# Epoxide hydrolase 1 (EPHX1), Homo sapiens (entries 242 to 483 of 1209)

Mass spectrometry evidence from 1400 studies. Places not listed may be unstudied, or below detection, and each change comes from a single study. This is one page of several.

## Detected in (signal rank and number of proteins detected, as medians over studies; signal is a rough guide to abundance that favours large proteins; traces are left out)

* T-REx-293 cells — rank 810 of 7100 (2 studies, 740 to 880)
* type 1 skeletal muscle fibers — rank 420 of 1900 (1 study)
* HFF-1 cells — rank 670 of 4700 (4 studies, 580 to 860)
* monocyte-derived macrophages — rank 610 of 3900 (10 studies, middle half 400 to 830)
* OVSAHO cells — rank 690 of 5000 (1 study)
* cerebellum — rank 600 of 3700 (5 studies, 460 to 1100)
* jejunal enteroids — rank 800 of 6700 (1 study)
* mitral valve — rank 540 of 3000 (1 study)
* gingival fibroblasts (Homo sapiens with Human alphaherpesvirus 1) — rank 710 of 5200 (1 study)
* DLD-1 cells — rank 640 of 4200 (8 studies, middle half 550 to 710)
* skin fibroblasts — rank 640 of 4300 (8 studies, middle half 540 to 880)
* skeletal muscle — rank 460 of 2100 (17 studies, middle half 400 to 520)
* foreskin fibroblasts — rank 540 of 3000 (3 studies, 500 to 2100)
* SNU-423 cells — rank 810 of 6600 (1 study)
* fibroblasts — rank 760 of 5700 (6 studies, 290 to 1500)
* metastatic tumor — rank 460 of 2100 (1 study)
* Huh7 xenograft tumor (Homo sapiens with Mus musculus) — rank 670 of 4400 (1 study)
* right ventricle myocardium — rank 520 of 2600 (1 study)
* AsPC-1 cells — rank 640 of 4000 (3 studies, 550 to 640)
* high-grade glioma — rank 600 of 3500 (2 studies, 520 to 680)
* gastric cancer cell lines — rank 880 of 7500 (1 study)
* breast lobules — rank 310 of 900 (1 study)
* SCaBER cells — rank 760 of 5400 (1 study)
* lung microvascular endothelial cells — rank 700 of 4600 (1 study)
* microglia — rank 880 of 7200 (1 study)
* carotid artery — rank 480 of 2200 (1 study)
* NCI-H292 cells — rank 470 of 2000 (1 study)
* kidney tubulointerstitium — rank 860 of 6800 (1 study)
* KM12C cells — rank 860 of 6800 (1 study)
* liver endothelial cells — rank 970 of 8400 (1 study)
* NCI-H1975 cells — rank 790 of 5500 (2 studies, 630 to 940)
* olfactory bulb — rank 580 of 3000 (2 studies, 340 to 830)
* amniotic fluid cells — rank 550 of 2700 (1 study)
* iPSC-derived midbrain dopaminergic neurons — rank 880 of 6800 (2 studies)
* prostate — rank 540 of 2500 (4 studies, 270 to 670)
* feces (microbial community with Homo sapiens) — rank 430 of 1600 (1 study)
* VL-17A cells — rank 840 of 6100 (1 study)
* skin organoid epidermis — rank 900 of 7100 (1 study)
* bladder cancer cell lines — rank 750 of 4900 (1 study)
* parietal cortex — rank 660 of 3700 (1 study)
* glioblastoma tumor — rank 610 of 3100 (1 study)
* SUM159PT cells — rank 820 of 5600 (6 studies, 390 to 2500)
* SW1710 cells — rank 560 of 2500 (1 study)
* hippocampus — rank 720 of 4100 (4 studies, 330 to 1700)
* SK-BR-3 cells — rank 830 of 5600 (3 studies, 780 to 1800)
* abdominal aorta — rank 270 of 600 (1 study)
* Hep3B2.1-7 cells — rank 900 of 6600 (1 study)
* OV81.2 cells — rank 940 of 7200 (1 study)
* medulloblastoma — rank 990 of 7700 (2 studies, 760 to 1200)
* occipital cortex — rank 700 of 3800 (1 study)
* esophageal epithelium — rank 560 of 2500 (1 study)
* glioblastoma stem cells — rank 610 of 2900 (2 studies, 290 to 940)
* brain — rank 780 of 4700 (5 studies, 320 to 1500)
* LN-229 cells — rank 510 of 2000 (2 studies, 210 to 810)
* podocytes — rank 590 of 2700 (2 studies, 580 to 610)
* dermal fibroblasts — rank 850 of 5300 (10 studies, middle half 490 to 1200)
* SW480 cells — rank 950 of 6700 (8 studies, middle half 900 to 1500)
* 1411H cells — rank 530 of 2100 (1 study)
* SKOV3-IP1 cells — rank 930 of 6300 (1 study)
* colon — rank 770 of 4300 (9 studies, middle half 570 to 860)
* intervertebral disc (Homo sapiens with Mycobacterium tuberculosis) — rank 440 of 1400 (1 study)
* Flp-In T-REx 293 cells — rank 1100 of 8300 (1 study)
* mammary gland — rank 360 of 950 (1 study)
* U-87 MG cells — rank 850 of 5200 (4 studies, 380 to 1900)
* cerebral arteries — rank 240 of 430 (1 study)
* epiretinal membrane — rank 400 of 1200 (1 study)
* mature monocyte-derived dendritic cells (Homo sapiens with human herpesvirus 1) — rank 730 of 3800 (1 study)
* Hs 766T cells — rank 620 of 2700 (1 study)
* uterosacral ligament — rank 350 of 870 (1 study)
* glomerulus — rank 510 of 1800 (4 studies, 280 to 570)
* myocardium — rank 640 of 2800 (1 study)
* Calu-3 cells — rank 1000 of 7400 (2 studies, 720 to 1300)
* ileum — rank 720 of 3500 (1 study)
* kidney tubular epithelial cells — rank 1200 of 9200 (1 study)
* appendix — rank 550 of 2000 (1 study)
* 293T cells (Homo sapiens with Severe acute respiratory syndrome coronavirus 2) — rank 1100 of 7600 (1 study)
* cerebellar cortex — rank 470 of 1500 (1 study)
* H4 neuroglioma cells — rank 720 of 3500 (1 study)
* patient-derived glioblastoma cells — rank 790 of 4100 (1 study)
* OMM2.3 cells — rank 710 of 3300 (1 study)
* pancreatic tumor stroma — rank 540 of 1900 (1 study)
* iPSC-derived neurons — rank 1000 of 6800 (6 studies, 710 to 1700)
* colon submucosa/wall — rank 680 of 3000 (1 study)
* MCF10A cells — rank 930 of 5600 (9 studies, middle half 560 to 1000)
* iPSC-derived macrophages — rank 840 of 4500 (4 studies, 660 to 1300)
* adipose tissue mast cells — rank 680 of 3000 (1 study)
* BT-549 cells — rank 1000 of 7000 (3 studies, 340 to 1200)
* HEK293T cells (Homo sapiens with Severe acute respiratory syndrome coronavirus 2) — rank 910 of 5200 (1 study)
* Huh7 cells (Homo sapiens with Severe acute respiratory syndrome coronavirus 2) — rank 970 of 5900 (2 studies, 510 to 1400)
* SW48 cells — rank 730 of 3400 (1 study)
* stem cell-derived cerebral organoids — rank 940 of 5600 (1 study)
* oral squamous cell carcinoma — rank 860 of 4600 (1 study)
* NB1 cells — rank 1200 of 8300 (2 studies, 900 to 1400)
* testicular peritubular cells — rank 640 of 2600 (2 studies, 490 to 790)
* astrocytes (Homo sapiens with Severe acute respiratory syndrome coronavirus 2) — rank 950 of 5600 (1 study)
* Huh7 cells (Homo sapiens with Dengue virus) — rank 550 of 1800 (1 study)
* PEO1 cells — rank 1000 of 6300 (1 study)
* bile — rank 580 of 2000 (2 studies, 440 to 720)
* HFE145 cells — rank 630 of 2400 (1 study)
* rectal cancer — rank 810 of 4000 (1 study)
* CuFi-5 cells — rank 780 of 3700 (1 study)
* ChiPS4 cells — rank 810 of 3900 (1 study)
* NCI-H838 cells — rank 740 of 3100 (1 study)
* induced pluripotent stem cells — rank 1100 of 7000 (20 studies, middle half 870 to 1500)
* Caki-2 cells — rank 750 of 3300 (1 study)
* 293T cells — rank 960 of 5400 (2 studies, 890 to 1000)
* bronchial epithelial cells — rank 890 of 4600 (2 studies, 380 to 1400)
* mature monocyte-derived dendritic cells — rank 820 of 3800 (1 study)
* duodenum — rank 480 of 1300 (2 studies, 430 to 540)
* Calu-3 cells (Homo sapiens with Severe acute respiratory syndrome coronavirus 2) — rank 1200 of 7400 (4 studies, 890 to 1600)
* decidua — rank 590 of 1900 (1 study)
* iPSC-derived cardiac cells — rank 1100 of 6800 (1 study)
* pancreatic ductal adenocarcinoma xenograft (Homo sapiens with Mus musculus) — rank 720 of 2800 (1 study)
* femoral artery — rank 820 of 3600 (1 study)
* GSC456 glioblastoma stem cells — rank 1100 of 7000 (1 study)
* iPSC-derived cardioids — rank 920 of 4600 (1 study)
* cortical organoids — rank 950 of 4900 (4 studies, 790 to 1300)
* NT2 cells — rank 1100 of 6100 (2 studies, 1000 to 1100)
* glioma stem cells — rank 1100 of 7000 (3 studies, 640 to 1200)
* iPSC-derived myoblasts — rank 1000 of 5700 (1 study)
* sensorimotor cortex — rank 780 of 3200 (1 study)
* skin mast cells — rank 740 of 2900 (1 study)
* PC-3 and PC-3M cells — rank 710 of 2600 (1 study)
* left ventricle — rank 980 of 5000 (5 studies, 700 to 1300)
* blood outgrowth endothelial cells — rank 1300 of 8300 (1 study)
* pancreatic stellate cells — rank 900 of 4200 (1 study)
* iPSC-derived retinal pigment epithelium — rank 1200 of 7600 (1 study)
* low-grade serous ovarian cancer cells — rank 810 of 3400 (1 study)
* middle temporal gyrus — rank 800 of 3200 (1 study)
* coronary artery smooth muscle cells — rank 840 of 3600 (2 studies, 620 to 1100)
* HFFF2 cells (Homo sapiens with Human betaherpesvirus 5) — rank 1200 of 6800 (1 study)
* tubulointerstitium — rank 500 of 1300 (1 study)
* HFFF2 cells — rank 1200 of 6700 (1 study)
* sperm — rank 1000 of 5000 (4 studies, 580 to 2500)
* midbrain organoids — rank 930 of 4400 (2 studies, 420 to 1400)
* white matter — rank 630 of 2000 (6 studies, 460 to 790)
* ML-2 cells — rank 1100 of 5800 (1 study)
* ERα-CALUX cells — rank 980 of 4700 (1 study)
* bronchoalveolar lavage fluid — rank 810 of 3200 (2 studies, 530 to 1100)
* 786-O cells — rank 530 of 1400 (2 studies, 320 to 730)
* HEK293T cells — rank 1100 of 5400 (43 studies, middle half 850 to 1400)
* HFF cells infected with parasites (Toxoplasma gondii with Homo sapiens) — rank 910 of 4000 (1 study)
* KM12L4a cells — rank 1100 of 5600 (1 study)
* HFF-1 cells (Homo sapiens with Monkeypox virus) — rank 790 of 3000 (1 study)
* cardiac endothelial cells — rank 1300 of 8400 (1 study)
* intestine — rank 670 of 2200 (1 study)
* meibomian gland carcinoma cells — rank 890 of 3800 (1 study)
* AGS cells — rank 1100 of 5300 (3 studies, 680 to 1100)
* WI-38 cells — rank 730 of 2500 (1 study)
* gastric tumor tissue immune cells — rank 590 of 1600 (1 study)
* small intestine epithelium — rank 440 of 890 (1 study)
* IMR-90 cells — rank 1300 of 7500 (1 study)
* C-28/I2 cells — rank 910 of 3800 (1 study)
* brain endothelial cells — rank 1400 of 8500 (1 study)
* bone marrow mesenchymal progenitor cells — rank 870 of 3500 (1 study)
* NUGC cells — rank 710 of 2200 (1 study)
* ARPE-19 cells — rank 1200 of 6600 (2 studies, 990 to 1400)
* MKN45 cells — rank 740 of 2400 (1 study)
* frontal cortex — rank 880 of 3500 (6 studies, 480 to 970)
* lentoid bodies — rank 1400 of 8700 (1 study)
* pancreatic cancer cells — rank 1200 of 6300 (3 studies, 280 to 1700)
* NT2-D1 cells — rank 1000 of 4800 (1 study)
* THP-1 macrophages (Homo sapiens with Vaccinia virus) — rank 1300 of 7200 (1 study)
* bone marrow stromal stem cells — rank 920 of 3700 (1 study)
* HEK293 cells — rank 1200 of 5900 (48 studies, middle half 930 to 1400)
* colorectal tumor — rank 970 of 4000 (5 studies, 890 to 1400)
* lymph node perfusate — rank 590 of 1500 (1 study)
* infrarenal aorta — rank 740 of 2300 (1 study)
* blood — rank 720 of 2200 (2 studies, 660 to 780)
* RPMI-8226 cells — rank 1100 of 4900 (3 studies, 790 to 1600)
* iPSC-derived cardiomyocytes — rank 1200 of 6100 (6 studies, 800 to 2800)
* left atrium — rank 1100 of 5300 (1 study)
* aortic endothelial cells — rank 1200 of 6100 (2 studies)
* lung endothelial cells — rank 1400 of 8500 (1 study)
* kidney endothelial cells — rank 1400 of 8500 (1 study)
* THP-1 cells (Homo sapiens with Semliki Forest virus) — rank 1100 of 4900 (1 study)
* pancreatic duct-like organoids — rank 1100 of 5200 (2 studies, 580 to 1700)
* UPMM3 cells — rank 890 of 3200 (1 study)
* U2OS cells — rank 1100 of 4800 (20 studies, middle half 900 to 1600)
* interventricular septum — rank 1200 of 5400 (1 study)
* fibroblasts (Homo sapiens with Human betaherpesvirus 5) — rank 1300 of 6900 (1 study)
* sural nerve — rank 480 of 920 (1 study)
* astrocytes — rank 1000 of 4000 (3 studies, 170 to 1400)
* HaCaT cells — rank 1300 of 7100 (4 studies, 1100 to 3400)
* tumor — rank 1200 of 6200 (1 study)
* 2102Ep cells — rank 900 of 3200 (1 study)
* SW1463 cells — rank 1500 of 8600 (1 study)
* mature monocyte-derived dendritic cells (Homo sapiens with human herpesvirus 2) — rank 990 of 3800 (1 study)
* renal proximal tubular epithelial cells — rank 1400 of 7500 (1 study)
* SNU-475 cells — rank 520 of 1000 (1 study)
* colon goblet cells — rank 1300 of 6800 (1 study)
* brain parenchyma — rank 390 of 570 (1 study)
* bone marrow mesenchymal stem cells — rank 1000 of 4000 (3 studies, 340 to 1300)
* right atrium — rank 1200 of 5200 (2 studies, 920 to 1400)
* intrahepatic cholangiocarcinoma cell lines — rank 840 of 2700 (1 study)
* cerebral organoids — rank 1200 of 5700 (8 studies, middle half 1000 to 2400)
* heart — rank 1100 of 4300 (2 studies, 880 to 1300)
* vertebral bone marrow — rank 460 of 760 (1 study)
* HEK293 Flp-In cells — rank 1500 of 8400 (1 study)
* renal proximal tubular epithelial cells (Homo sapiens with BK polyomavirus) — rank 1400 of 7500 (1 study)
* MIA PaCa-2 cells — rank 1300 of 6100 (9 studies, middle half 1200 to 1800)
* articular chondrocytes — rank 1000 of 4000 (2 studies, 320 to 1800)
* blood neutrophils — rank 1000 of 3800 (9 studies, middle half 810 to 1400)
* intestinal organoid monolayers (Homo sapiens with microbial community) — rank 1300 of 6300 (1 study)
* temporal lobe — rank 1000 of 3800 (1 study)
* HUVEC — rank 1300 of 6500 (5 studies, 770 to 2600)
* anus — rank 850 of 2600 (1 study)
* UPMM2 cells — rank 920 of 3000 (1 study)
* MEL202 R625G-DEG cells — rank 1500 of 7900 (1 study)
* retinal pigment epithelium — rank 1400 of 7100 (1 study)
* NIH:OVCAR-3 cells — rank 1200 of 4900 (1 study)
* melanoma tumor — rank 880 of 2700 (1 study)
* sputum — rank 790 of 2200 (2 studies, 640 to 950)
* embryonic stem cells — rank 1400 of 7100 (6 studies, 610 to 3000)
* SCC61 cells — rank 980 of 3300 (1 study)
* iPS cells — rank 1100 of 3800 (4 studies, 880 to 1100)
* THP-1 macrophages — rank 1200 of 4800 (8 studies, middle half 890 to 1500)
* MDA-MB-435 cells — rank 780 of 2000 (1 study)
* SaOS-2 cells — rank 1300 of 5400 (2 studies, 620 to 1900)
* Caco-2 cells (Homo sapiens with Severe acute respiratory syndrome coronavirus 2) — rank 1200 of 5100 (4 studies, 750 to 2100)
* pancreatic neuroendocrine neoplasm — rank 1400 of 7000 (1 study)
* MDA-MB-231 cells — rank 1100 of 4200 (33 studies, middle half 880 to 1900)
* D283 Med cells — rank 1700 of 9600 (1 study)
* internal thoracic artery endothelial cells — rank 960 of 3000 (1 study)
* lymph node — rank 790 of 2000 (1 study)
* PL45 cells — rank 880 of 2500 (1 study)
* BEAS-2B cells — rank 1300 of 5100 (2 studies, 1200 to 1300)
* HBLAK cells — rank 870 of 2400 (1 study)
* brain microvascular endothelial cells — rank 1200 of 4900 (5 studies, 900 to 2400)
* colon organoids — rank 1300 of 5400 (2 studies, 570 to 2000)
* CFPAC-1 cells — rank 830 of 2200 (2 studies, 550 to 1100)
* placenta barrier model — rank 1500 of 7000 (1 study)
* BT-474 cells — rank 1400 of 6100 (3 studies, 1300 to 3900)
* MKL-1 cells (Homo sapiens with Merkel cell polyomavirus) — rank 1100 of 3900 (1 study)
* left ventricle myocardium — rank 940 of 2700 (2 studies, 540 to 1300)
* MOLM-13 cells — rank 1400 of 5800 (3 studies, 1300 to 1700)
* MCF7 cells — rank 1200 of 4600 (28 studies, middle half 970 to 2000)
* HAP1 cells — rank 1500 of 7100 (10 studies, middle half 1400 to 2300)
* MUTZ-3 cells — rank 1200 of 4200 (1 study)
* OCI-AML3 cells — rank 1200 of 4300 (3 studies, 710 to 1400)
* fibroblasts (Homo sapiens with Murine respirovirus) — rank 1500 of 7300 (1 study)
* cytotrophoblast progenitor cells — rank 980 of 2900 (1 study)